## Cpsf4, Cleavage and polyadenylation specificity factor subunit 4, Mus musculus [Q8BQZ5]

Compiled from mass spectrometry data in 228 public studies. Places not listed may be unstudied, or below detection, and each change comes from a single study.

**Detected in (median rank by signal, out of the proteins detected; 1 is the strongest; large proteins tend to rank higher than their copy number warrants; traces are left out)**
C2C12 cells  #1200 of 7200 (1 study)
pancreatic cancer cells  #1400 of 7100 (1 study)
MIN6 cells  #1700 of 8300 (1 study)
mIMCD-3 cells  #1300 of 5100 (2 studies, 1200 to 1500)
round spermatids  #1600 of 6100 (2 studies, 1400 to 1800)
posterior presomitic mesoderm  #2000 of 7400 (1 study)
pluripotent stem cells  #2100 of 7000 (1 study)
somites  #2200 of 7500 (1 study)
hepatoma cells  #2400 of 8600 (1 study)
anterior presomitic mesoderm  #2300 of 7500 (1 study)
embryo head  #2300 of 7400 (1 study)
CD4+ T cells  #2300 of 7100 (7 studies, 2000 to 3000)
ovary  #2500 of 7900 (1 study)
spermatocytes  #2300 of 7000 (1 study)
E0771 cells  #2200 of 6000 (1 study)
spermatogonia  #2200 of 5900 (2 studies, 1800 to 2500)
embryonic stem cells  #2200 of 5000 (21 studies, middle half 2000 to 2600)
MEF cells  #2200 of 5100 (1 study)
IMG microglial cells  #2800 of 7700 (2 studies, 1700 to 3900)
retinal progenitor cells  #2200 of 4700 (1 study)
Hoxb8 progenitor cells  #2200 of 4800 (1 study)
B cells  #2600 of 6800 (2 studies, 2400 to 2800)
lung adenocarcinoma cells  #2400 of 5500 (1 study)
GT1-7 cells  #2100 of 4200 (1 study)
head  #2500 of 5800 (1 study)
cardiac outflow tract  #2600 of 6200 (1 study)
glomerulus  #2800 of 7400 (2 studies, 2200 to 3500)
blood progenitor cells  #3000 of 8300 (1 study)
CD8+ T cells  #2700 of 6700 (11 studies, middle half 2300 to 3400)
preCFU-E bone marrow progenitors  #2200 of 4400 (1 study)
fibroblasts  #2300 of 4800 (1 study)
ML-1 cells  #2900 of 7000 (1 study)
cytotoxic T cells  #2800 of 6600 (5 studies, 2700 to 3000)
spleen B cells  #2600 of 5900 (2 studies, 2400 to 2900)
preMegE bone marrow progenitors  #2200 of 4200 (1 study)
gastruloids  #2500 of 5000 (1 study)
pre-B cells  #1900 of 3000 (2 studies, 1700 to 2100)
macrophages  #2600 of 5500 (2 studies, 1900 to 3400)
kidney medullary cells  #2300 of 4200 (1 study)
mammary tumor cells  #1800 of 2700 (1 study)
γδT17 cells  #2800 of 6100 (1 study)
intestinal epithelial cells  #3100 of 7300 (1 study)
mini-oocytes  #2800 of 6000 (1 study)
spleen  #3300 of 8200 (4 studies, 3100 to 4500)
thymus  #3200 of 7900 (2 studies, 2400 to 4000)
pancreatic islets  #3400 of 8500 (2 studies, 2900 to 3900)
embryo  #2800 of 5700 (1 study)
pancreatic epithelial cells  #2800 of 5400 (1 study)
marginal zone B cells  #2700 of 4900 (1 study)
splenic marginal zone B cells  #2700 of 4900 (1 study)
hepatocytes  #3200 of 7100 (2 studies, 3100 to 3400)
lineage-negative bone marrow cells  #2400 of 4000 (1 study)
neural retina  #3000 of 6200 (2 studies, 2500 to 3600)
primary myoblasts  #2800 of 5000 (2 studies, 2700 to 2900)
dorsal root ganglion  #3800 of 8800 (2 studies, 2500 to 5000)
kidney glomerulus  #3800 of 8800 (1 study)
spleen T cells  #2300 of 3300 (1 study)
small cell lung cancer cells  #3100 of 5700 (1 study)
Neuro-2a cells  #2400 of 3500 (1 study)
lymph node T cells  #3400 of 7000 (1 study)
Ba/F3 cells  #3100 of 5700 (1 study)
bone marrow pro/pre-B cells  #2600 of 4200 (1 study)
T cells  #3200 of 6100 (3 studies, 2700 to 3900)
colon  #4000 of 9400 (2 studies, 3900 to 4000)
embryonic fibroblasts  #3400 of 6800 (11 studies, middle half 2800 to 4200)
hippocampus  #3800 of 8400 (1 study)
MutuDC cells  #3300 of 6400 (1 study)
lung fibroblasts  #3500 of 7100 (1 study)
splenic red pulp macrophages  #3300 of 6400 (1 study)
muscle stem cells  #3200 of 5900 (2 studies, 3100 to 3200)
neuroblastoma tumor  #3800 of 8200 (2 studies, 3600 to 4000)
lung neutrophils  #2700 of 4200 (1 study)
retina  #3300 of 6300 (2 studies, 3200 to 3400)
microglia  #3300 of 6100 (6 studies, 2200 to 4400)
RAW264.7 cells  #3000 of 5100 (2 studies, 2800 to 3200)
LLC cells  #3100 of 5500 (1 study)
Th2 cells  #3600 of 7200 (2 studies, 3200 to 3900)
testis  #3800 of 7800 (4 studies, 2300 to 4500)
CGR8 cells  #3300 of 6000 (1 study)
cancer-associated fibroblasts  #3200 of 5500 (1 study)
activated B cells  #3800 of 7800 (2 studies, 2800 to 4700)
activated splenocytes  #3100 of 5000 (1 study)
liver sinusoidal endothelial cells  #3500 of 6500 (1 study)
immortalized bone marrow-derived macrophages  #2900 of 4400 (3 studies, 2300 to 4100)
neocortex  #3200 of 5100 (1 study)
peritoneal macrophages  #3700 of 6800 (1 study)
bEnd.3 cells  #3300 of 5600 (1 study)
calvarial osteoblasts  #3100 of 4800 (1 study)
small intestine  #3700 of 6900 (1 study)
BV-2 cells  #3500 of 6200 (3 studies, 1600 to 3700)
naive CD8+ T cells  #3100 of 4700 (2 studies, 3000 to 3300)
cerebellum  #3600 of 6300 (2 studies, 3100 to 4100)
cortical GFP-negative cells  #3200 of 4700 (1 study)
preosteoclasts  #3500 of 5600 (1 study)
Hepa 1-6 cells  #4200 of 7800 (1 study)
AML cells  #3600 of 5600 (1 study)
cortical neurons  #3800 of 6500 (4 studies, 1400 to 4300)
BMA3.1A7 cells  #3600 of 5500 (1 study)
bone marrow inflammatory monocytes  #3900 of 6700 (1 study)
cultured microglia  #4100 of 7000 (1 study)
liver  #4100 of 7000 (13 studies, middle half 3700 to 4500)
hematopoietic progenitor cells  #3900 of 6600 (1 study)
bone marrow-derived macrophages  #3800 of 6200 (3 studies, 3600 to 5600)
kidney  #4300 of 7700 (4 studies, 2300 to 5500)
primary neurons  #4700 of 9200 (1 study)
colon epithelial cells  #4100 of 6800 (1 study)
thoracic aorta  #4400 of 7900 (1 study)
B16-F10 cells  #4300 of 7400 (1 study)
lung  #4300 of 7100 (6 studies, 3200 to 5100)
blood myeloid cells  #3900 of 6000 (1 study)
B16 cells  #3900 of 5600 (1 study)
hippocampal neurons  #4700 of 8000 (1 study)
tenocytes  #4100 of 6200 (1 study)
mast cells  #4300 of 6600 (1 study)
pancreas  #4600 of 7400 (2 studies, 4400 to 4800)
NIH-3T3 cells  #4400 of 6800 (2 studies, 4400 to 4500)
gonadal white adipocytes  #4900 of 7600 (1 study)
podocytes  #4900 of 7400 (1 study)
cerebral cortex  #5300 of 7700 (2 studies, 4600 to 5900)
spinal cord stem cell cultures  #5300 of 7700 (1 study)
glomeruli  #6100 of 9700 (1 study)

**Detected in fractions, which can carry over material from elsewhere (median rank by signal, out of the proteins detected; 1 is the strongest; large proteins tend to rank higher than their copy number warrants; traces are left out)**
C2C12 cells, nucleus  #280 of 5800 (1 study)
pachytene/diplotene/diakinesis spermatocytes, chromatin  #480 of 2000 (1 study)
pluripotent stem cells, chromatin  #790 of 5600 (1 study)
early differentiated embryonic stem cells, chromatin  #950 of 4200 (1 study)
embryonic stem cells, chromatin  #910 of 3500 (5 studies, 410 to 1300)
embryonic stem cells, nuclear extract  #950 of 3800 (1 study)
brain, pericentric heterochromatin  #840 of 2800 (1 study)
embryonic stem cells, nucleus  #1100 of 4900 (2 studies, 780 to 1500)

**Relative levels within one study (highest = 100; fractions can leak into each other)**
microglia 100, BV-2 cells 39, cultured microglia 18
fractions of neural stem cells: nucleus 100, whole 32, cytosol 15

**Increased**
splenic follicular B cells from mice, sorted and activated in culture with anti-IgM and IL-4 for 24 h | Myc knockout vs control | 1.5-fold (n=3)
EpCAM+ colonic epithelial cells sorted from distal colon of C57BL/6 mice | wild-type C. rodentium-attached cells (6 dpi) vs uninfected | 1.4-fold (n=3)
EpCAM+ colonic epithelial cells sorted from distal colon of C57BL/6 mice | CRM12 C. rodentium-attached cells (6 dpi) vs uninfected | 1.4-fold (n=3)
sciatic nerve of 4-week-old male mice | spared nerve injury vs sham surgery, 14 days after | 1.6-fold (n=6)

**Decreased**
membrane fraction of bone marrow cells from INR leukemic mice co-cultured with bone marrow endothelial cells | Compound 27 Elovl1 inhibitor (7 days) vs vehicle | 1.5-fold (n=3)
brain of C57BL/6J mice | 4 weeks vs 1 week of age | 1.5-fold (n=9)
mouse embryonic fibroblasts and early iPSC colonies during reprogramming with Yamanaka factors | day 3 vs day 0 of reprogramming, wild-type | 1.8-fold (n=3)
mouse EPP2 pancreatic cancer cells with doxycycline-induced Cas9 | Elp3 knockout vs control, both with 50 nM rapamycin | 1.7-fold (n=5)
neutrophils differentiated from mouse Hoxb8 cells for 4 days vs mouse Hoxb8 cell-derived progenitors, before differentiation | day 4 neutrophils vs day 0 progenitors, control cells | 2.2-fold (n=3)
immortalized bone-marrow-derived macrophages from mice | transfected Kdo2-lipid A (1 ng/mL, 24 h) vs untreated | 2.4-fold (n=3)
immortalized bone-marrow-derived macrophages from mice | Pam3CSK4 priming then transfected Kdo2-lipid A vs untreated | 2.1-fold (n=3)
immortalized bone-marrow-derived macrophages from mice | Pam3CSK4 priming then transfected lipid IVa vs untreated | 2.3-fold (n=3)
kidney of C57BL/6J mice | 4 weeks vs 1 week of age | 1.6-fold (n=10)
cultured primary mouse mast cells | IgE and IL-4 vs untreated | 1.5-fold (n=4)
cultured primary mouse mast cells | IL-4 and IL-33 vs untreated | 1.8-fold (n=4)
cultured primary mouse mast cells | IgE, IL-4 and IL-33 vs untreated | 1.8-fold (n=4)
acutely isolated (CD11b MACS) microglia from mice | Cln3Δex7/8 homozygous vs control, at 12 months of age | 1.5-fold (n=4)
oocytes isolated from mouse ovaries | postnatal day 15 vs day 10 | 2.1-fold (n=6)
primary myoblasts isolated from mouse gastrocnemius muscle and expanded in culture | ERK inhibitor (24 h) vs DMSO | 2-fold (n=3)
testis of six-week-old male C57 mice | NHWD870 (4 mg/kg, 3 weeks) vs untreated | 1.3-fold (n=3)

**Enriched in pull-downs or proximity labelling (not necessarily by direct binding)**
RNA-bound peptides from brain cells of 12-week-old wild-type and R6/2 Huntington's disease model mice | UV cross-linked vs non-cross-linked, wild type | quantified only in WT UV (n=5)
RNA-bound peptides from brain cells of 12-week-old wild-type and R6/2 Huntington's disease model mice | UV cross-linked vs non-cross-linked, R6/2 model | quantified only in HD UV (n=5)
anti-GFP pull-downs from mouse CAD cells | IRSp53-GFP pull-down vs GFP alone, both untreated | quantified only in IRSp53 untreated (n=5)
EU-RNA click-chemistry pull-downs from mouse embryonic stem cells | EU-labelled vs no-EU control, 6 h of NANOG degradation | quantified only in EU 6 h (n=3)
streptavidin pull-downs from mouse embryonic stem cells | mTurbo-RBM7 (10 min biotin) vs untagged cells (10 min biotin) | quantified only in RBM7 10 min (n=3)
streptavidin pull-downs from mouse gastruloids expressing a p300 proximity-labelling fusion | biotin-labelled p300 proximity pull-down vs no-biotin control | 2.4-fold (n=3)
ChIP pull-downs of crosslinked chromatin from mouse liver | TRF2 ChIP vs IgG ChIP | 9.8-fold (n=4)
streptavidin pull-downs with biotinylated RNA oligonucleotides from lysate of mouse NSC-34 cells | Biotin-pd7SK pull-down vs scrambled Biotin-scr control | 5-fold (n=3)
anti-DDX41 or IgG immunoprecipitates from mouse retina | anti-DDX41 pull-down from wild-type vs IgG control pull-down | quantified only in WT DDX41 IP (n=4)

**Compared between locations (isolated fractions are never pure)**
mouse neural stem cells | nucleus vs whole cell input | 2.9-fold higher (n=4)
mouse neural stem cells | nucleus vs cytosol | 5.8-fold higher (n=4)